**Zea mays ZEAMMB73_Zm00001d007757 (RNA helicase)**

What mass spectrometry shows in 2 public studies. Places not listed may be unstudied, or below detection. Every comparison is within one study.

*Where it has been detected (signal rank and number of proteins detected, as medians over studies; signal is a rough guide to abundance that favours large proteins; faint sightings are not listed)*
- root	no. 670 of 1000 (1 study)

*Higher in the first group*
- PEG osmotic stress vs control in tolerant line — leaves of popcorn maize seedlings of the osmotic-tolerant inbred line 1824-2 — 2.5x (n=3)
- PEG osmotic stress vs control in sensitive line — leaves of popcorn maize seedlings of the osmotic-sensitive inbred line 1877-3 — 4.2x (n=3)

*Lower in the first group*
- drought (10 days) vs well-watered, in inbred B73 — RuBisCO-depleted leaf extracts of maize inbred B73 — 1.9x (n=3)